**ldh – Leucine dehydrogenase in Pseudomonas aeruginosa**

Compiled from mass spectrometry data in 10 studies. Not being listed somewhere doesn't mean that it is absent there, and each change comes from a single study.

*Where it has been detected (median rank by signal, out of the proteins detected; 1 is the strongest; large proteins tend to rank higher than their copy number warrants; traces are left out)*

  pellicle biofilm	rank 260 of 1800 (1 study)
  cultured cells	rank 920 of 3100 (10 studies, middle half 570 to 1300)
  cultured cells (Pseudomonas aeruginosa with Pseudomonas phage phiKZ)	rank 1800 of 3300 (1 study)

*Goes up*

  hydrogen peroxide (2 h) vs untreated 2 h control — Pseudomonas aeruginosa clinical isolate LESB58 grown in cation-adjusted Mueller-Hinton broth — 5.3× (n=4)
  24 h carbon starvation (after nitrogen starvation) vs 48 h nitrogen starvation — Pseudomonas aeruginosa UCBPP-PA14 cells in MOPS minimal medium — 1.8× (n=4)

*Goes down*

  oxaborole-resistant mutant 10 vs wild type — Pseudomonas aeruginosa cultured in LB medium to early stationary phase — 2.2× (n=4)
  oxaborole-resistant mutant 11 vs wild type — Pseudomonas aeruginosa cultured in LB medium to early stationary phase — 2.2× (n=4)
  nutrient-replete growth vs 48 h nitrogen starvation — Pseudomonas aeruginosa UCBPP-PA14 cells in MOPS minimal medium — 10× (n=4)